Title: Arabidopsis thaliana stress induced factor 3 (SIF3)

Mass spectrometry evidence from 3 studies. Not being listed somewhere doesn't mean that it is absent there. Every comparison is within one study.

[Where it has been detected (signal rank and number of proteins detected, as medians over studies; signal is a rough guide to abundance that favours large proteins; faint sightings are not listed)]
  seedling; rank 2500 of 6300 (2 studies, 2300 to 2700)
  shoot; rank 2300 of 3700 (1 study)

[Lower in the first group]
  shoots of 14-day-old Arabidopsis thaliana seedlings grown on MS Gelzan plates | proUBQ10::sfGFP-MfnG (OMY-producing) vs wild type | 1.6× (n=3)